Ixodes ricinus A0A0K8RMQ6 Putative gamma-interferon inducible lysosomal thiol reductase

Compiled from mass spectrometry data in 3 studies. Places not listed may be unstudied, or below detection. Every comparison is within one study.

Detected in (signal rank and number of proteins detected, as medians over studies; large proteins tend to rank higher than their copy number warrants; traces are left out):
- midgut: no. 470 of 820 (3 studies, 97 to 690)

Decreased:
- two days of feeding vs unfed — midgut of Ixodes ricinus nymphs — quantified only in unfed (n=3)
- 3 days of feeding vs unfed — midgut of adult female Ixodes ricinus ticks — quantified only in Unfed (n=3)
- 5 days of feeding vs unfed — midgut of adult female Ixodes ricinus ticks — quantified only in Unfed (n=3)